== USP7 Ubiquitin carboxyl-terminal hydrolase 7 in Macaca fascicularis ==

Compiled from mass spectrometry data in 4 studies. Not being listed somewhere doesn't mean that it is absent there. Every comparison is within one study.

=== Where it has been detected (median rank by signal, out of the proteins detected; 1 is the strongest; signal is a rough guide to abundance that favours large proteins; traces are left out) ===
sperm  no. 380 of 1500 (1 study)
cerebral cortex  no. 1000 of 5300 (1 study)
spinal cord  no. 1600 of 5200 (1 study)
liver  no. 2600 of 4300 (1 study)

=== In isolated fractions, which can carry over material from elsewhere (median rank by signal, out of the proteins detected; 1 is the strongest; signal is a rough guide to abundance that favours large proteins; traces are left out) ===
cerebral cortex, synaptosomes  no. 2300 of 7900 (1 study)